## 3-hydroxyanthranilate 3,4-dioxygenase (haao) in Danio rerio

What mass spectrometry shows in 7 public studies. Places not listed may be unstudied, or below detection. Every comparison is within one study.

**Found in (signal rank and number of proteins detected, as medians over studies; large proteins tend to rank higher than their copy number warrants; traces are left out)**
  liver  no. 210 of 3000 (2 studies, 57 to 360)
  brain  no. 470 of 710 (1 study)
  retina  no. 800 of 1300 (1 study)
  PAC2 cells  no. 3100 of 6400 (1 study)
  larval trunk  no. 3700 of 6800 (1 study)
  ventricle  no. 3300 of 5000 (1 study)

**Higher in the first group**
  day 14 (stationary phase) vs day 8 (exponential phase), in zebrafish PAC2 embryonic cell line cultured cells: 2.5x (n=4)
  day 28 (late stationary phase) vs day 4 (early exponential phase), in zebrafish PAC2 embryonic cell line cultured cells: 1.8x (n=3)
  day 18 (early stationary phase) vs day 7 (mid-exponential phase), in zebrafish PAC2 embryonic cell line cultured cells: 2.2x (n=3)